## Hordeum vulgare A0A287MB83 (AA_TRNA_LIGASE_II domain-containing protein)

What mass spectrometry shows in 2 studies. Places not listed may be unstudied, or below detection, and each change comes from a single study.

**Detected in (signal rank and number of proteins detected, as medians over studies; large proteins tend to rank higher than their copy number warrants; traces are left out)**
- root [#240 of 1900 (1 study)]
- shoot [#280 of 1800 (1 study)]
- root tip [#1000 of 3900 (1 study)]

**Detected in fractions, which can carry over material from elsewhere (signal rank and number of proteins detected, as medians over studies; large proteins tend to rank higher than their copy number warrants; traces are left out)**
- root tip, chromosome-depleted fraction [#870 of 4200 (1 study)]